LOC123154930 – Superoxide dismutase in Triticum aestivum

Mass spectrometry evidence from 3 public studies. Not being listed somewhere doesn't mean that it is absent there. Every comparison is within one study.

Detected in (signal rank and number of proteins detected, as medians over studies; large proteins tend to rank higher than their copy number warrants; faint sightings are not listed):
• leaf — #100 of 2100 (2 studies, 28 to 180)
• root — #2700 of 6100 (1 study)

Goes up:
• drought (20% PEG-6000, 8 days) vs control, in leaves of hydroponically grown wheat seedlings (cultivar Leningradskaya 6): 2.3× (n=3)